Oryza sativa DNA-directed RNA polymerase subunit (OsJ_26081)

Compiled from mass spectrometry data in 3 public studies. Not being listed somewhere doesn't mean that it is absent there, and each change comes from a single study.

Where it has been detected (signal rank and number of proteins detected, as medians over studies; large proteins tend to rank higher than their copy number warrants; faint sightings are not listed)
cultured cells: #260 of 1900 (1 study)
leaf: #1900 of 7700 (2 studies, 1800 to 2000)
seed: #2600 of 6000 (1 study)

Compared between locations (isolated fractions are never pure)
Oryza sativa | seed vs leaf | 1.7-fold lower (n=3)